**Gallus gallus EIF3H (Eukaryotic translation initiation factor 3 subunit H)**

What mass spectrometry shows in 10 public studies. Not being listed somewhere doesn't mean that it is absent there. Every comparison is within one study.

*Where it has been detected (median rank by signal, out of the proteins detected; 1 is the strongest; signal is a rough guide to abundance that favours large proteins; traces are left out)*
embryonic fibroblasts  no. 230 of 2300 (1 study)
DF-1 cells (Gallus gallus with Infectious bursal disease virus)  no. 390 of 2900 (1 study)
bursa of Fabricius (Gallus gallus with Reticuloendotheliosis virus)  no. 560 of 5600 (1 study)
egg tooth  no. 290 of 1400 (1 study)
DF-1 cells  no. 430 of 2800 (1 study)
upper beak epithelium  no. 350 of 1500 (1 study)
DT40 cells  no. 670 of 5100 (2 studies, 650 to 690)
midbrain  no. 720 of 5800 (1 study)
liver  no. 830 of 3300 (2 studies, 460 to 1200)
skeletal muscle  no. 510 of 1000 (1 study)
brain  no. 1400 of 6300 (1 study)